**gps1 – G protein pathway suppressor 1, Danio rerio**

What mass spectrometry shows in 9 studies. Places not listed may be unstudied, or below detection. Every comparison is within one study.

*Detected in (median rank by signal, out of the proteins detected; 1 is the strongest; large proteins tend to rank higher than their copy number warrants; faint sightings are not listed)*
  sperm	rank 710 of 4700 (1 study)
  gastrointestinal tract	rank 620 of 1700 (1 study)
  embryo	rank 1400 of 5700 (2 studies, 1200 to 1600)
  atrium	rank 1500 of 5300 (1 study)
  ventricle	rank 1600 of 5000 (1 study)
  larval trunk	rank 1900 of 5700 (1 study)
  larva	rank 2100 of 6000 (1 study)
  PAC2 cells	rank 2400 of 6400 (1 study)
  liver	rank 2300 of 5200 (1 study)